Plasma proteome of Diversity Outbred mice in a tirzepatide study

Blood was drawn from the tail vein into EDTA tubes from genetically diverse Diversity Outbred mice used to study how well they respond to tirzepatide, a drug that activates both the GLP-1 and GIP receptors and is used against obesity and type 2 diabetes. Samples taken before and during treatment are pooled here to describe the plasma proteome as a whole. The wider study proposes that remodelled extracellular matrix around hypothalamic neurons limits the drug's access to GLP-1 receptor neurons of the arcuate nucleus in poorly responding obese mice.

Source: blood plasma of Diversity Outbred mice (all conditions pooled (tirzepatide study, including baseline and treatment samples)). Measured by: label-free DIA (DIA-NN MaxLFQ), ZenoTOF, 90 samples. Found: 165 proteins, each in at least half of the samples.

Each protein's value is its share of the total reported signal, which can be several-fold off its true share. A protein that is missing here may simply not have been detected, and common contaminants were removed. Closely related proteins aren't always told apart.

Rank	Gene name	Amount (%)	Seen in
1	Alb	18	90/90
2	Apoa1	9.2	90/90
3	Tf	6.2	90/90
4	Serpina3k	5.9	90/90
5	Serpina1a/Serpina1c	5.5	90/90
6	Pzp	4.5	90/90
7	Fgg	2.9	90/90
8	Mug1	2.7	90/90
9	Serpina1b	2.5	90/90
10	Fga	1.9	90/90
11	Hpx	1.8	90/90
12	Kng1	1.4	90/90
13	Serpina1d	1.3	90/90
14	Fgb	1.2	90/90
15	Apoc1	1.2	90/90
16	Apoa2	1.1	90/90
17	Pon1	1.1	90/90
18	Ighm	1	90/90
19	Ces1c	0.94	90/90
20	Ttr	0.91	90/90
21	C3	0.87	90/90
22	Ahsg	0.85	90/90
23	Serpinc1	0.74	90/90
24	Ighg/Ighg2a	0.73	89/90
25	Gc	0.73	90/90
26	Plg	0.7	90/90
27	Apoa4	0.69	90/90
28	Serpinf2	0.63	90/90
29	Igkc	0.57	90/90
30	Apoc3	0.49	90/90
31	Apoe	0.48	90/90
32	Fn1	0.46	90/90
33	Hp	0.45	90/90
34	Hrg	0.43	90/90
35	Apoh	0.41	90/90
36	Serpina1e	0.37	68/90
37	Fetub	0.36	90/90
38	Ighg1	0.36	90/90
39	Ighg2b	0.33	90/90
40	F2	0.32	90/90
41	H2-Q10	0.32	90/90
42	Itih4	0.31	90/90
43	Afm	0.3	90/90
44	Apoc2	0.28	89/90
45	Cp	0.27	90/90
46	Saa4	0.24	90/90
47	Apom	0.23	90/90
48	Ambp	0.23	90/90
49	Orm1	0.23	90/90
50	B2m	0.22	90/90
51	Itih2	0.21	90/90
52	Cpn2	0.2	90/90
53	Apob	0.2	90/90
54	Clu	0.2	90/90
55	Gsn	0.18	90/90
56	Gpld1	0.17	90/90
57	Cfh	0.17	90/90
58	Serpina6	0.17	90/90
59	Cfb	0.16	90/90
60	Vtn	0.16	90/90
61	P03987	0.15	89/90
62	Serping1	0.15	90/90
63	Serpind1	0.14	90/90
64	Inhca	0.14	90/90
65	Gpx3	0.14	90/90
66	P01644	0.13	88/90
67	Cfi	0.12	90/90
68	Apod	0.11	90/90
69	Itih1	0.11	90/90
70	Cpn1	0.11	90/90
71	Mup17/Mup1/Mup2	0.11	90/90
72	F10	0.11	90/90
73	Azgp1	0.11	90/90
74	Serpina10	0.1	90/90
75	C4b	0.1	90/90
76	Klkb1	0.1	90/90
77	P01631	0.1	88/90
78	Rbp4	0.093	90/90
79	Igkv6-17	0.093	86/90
80	C4bpa	0.092	90/90
81	Lifr	0.092	90/90
82	Egfr	0.082	90/90
83	Apoc4	0.082	90/90
84	Itih3	0.08	90/90
85	Il1rap	0.076	90/90
86	Mug2	0.073	63/90
87	Selenop	0.073	90/90
88	C5	0.072	74/90
89	C8a	0.072	90/90
90	Serpina3n	0.072	90/90
91	C8g	0.071	90/90
92	C9	0.069	90/90
93	Serpina3c	0.067	60/90
94	Mbl2	0.066	90/90
95	Serpina3m	0.06	90/90
96	F12	0.058	90/90
97	Pglyrp2	0.058	90/90
98	C8b	0.054	90/90
99	Mbl1	0.047	90/90
100	Igfals	0.043	90/90
101	P01801	0.043	84/90
102	Mup2	0.043	76/90
103	Lum	0.039	90/90
104	Adipoq	0.037	90/90
105	Ca2	0.036	90/90
106	F13b	0.035	90/90
107	Cfp	0.035	90/90
108	Mup1/Mup2	0.035	78/90
109	Qsox1	0.035	90/90
110	Jchain	0.033	90/90
111	Agt	0.032	90/90
112	Prdx2	0.032	89/90
113	P06330	0.032	90/90
114	Cpb2	0.032	90/90
115	Lcat	0.031	90/90
116	F13a1	0.031	89/90
117	P01878	0.028	90/90
118	Cd5l	0.027	90/90
119	C1s1	0.025	90/90
120	Orm2/Orm1	0.024	90/90
121	Cfd	0.024	90/90
122	Crp	0.024	90/90
123	Pltp	0.019	90/90
124	Ca1	0.019	83/90
125	Masp2	0.018	88/90
126	P01675	0.018	80/90
127	Acta1	0.017	90/90
128	Pla2g7	0.016	90/90
129	Sod3	0.016	87/90
130	Proz	0.015	90/90
131	Serpinf1	0.013	90/90
132	Hgfac	0.012	90/90
133	P01630	0.012	68/90
134	Actbl2	0.011	78/90
135	Ecm1	0.011	90/90
136	Mup3	0.011	88/90
137	C2	0.0099	89/90
138	Proc	0.0095	82/90
139	P01843	0.0094	66/90
140	Apcs	0.0093	70/90
141	Igkv12-41	0.0093	81/90
142	Amy1	0.0092	90/90
143	Blvrb	0.0084	68/90
144	Actb/Actg1	0.0083	88/90
145	C1ra	0.0082	89/90
146	F5	0.008	90/90
147	Masp1	0.0079	86/90
148	Gp1ba	0.0078	82/90
149	Serpina7	0.0076	61/90
150	Cpq	0.007	89/90
151	P01638	0.0064	45/90
152	Fcn1	0.0061	82/90
153	Saa1/Saa2	0.0059	55/90
154	Pkm	0.0057	69/90
155	P01636	0.0056	68/90
156	Psap	0.0048	88/90
157	Ctsb	0.0046	77/90
158	P18528	0.0044	62/90
159	Csf1r	0.0041	84/90
160	C1qb	0.0036	69/90
161	C1qc	0.0035	72/90
162	Igkv5-48	0.0035	54/90
163	Thbs1	0.0031	56/90
164	P01654	0.0028	49/90
165	Clec3b	0.0023	50/90

Albumin, apolipoprotein A-I and serotransferrin lead the list, followed by the many mouse-specific protease inhibitors of the Serpina1, Serpina3 and macroglobulin families (Serpina3k, Pzp, Mug1), the fibrinogen chains and lipoproteins, all made mainly by the liver. Immunoglobulin chains and complement factors are present but lower. Values are each protein's share of total measured intensity, not absolute amounts. The samples pool baseline and treatment draws, so many are repeat samples from the same mice rather than independent individuals.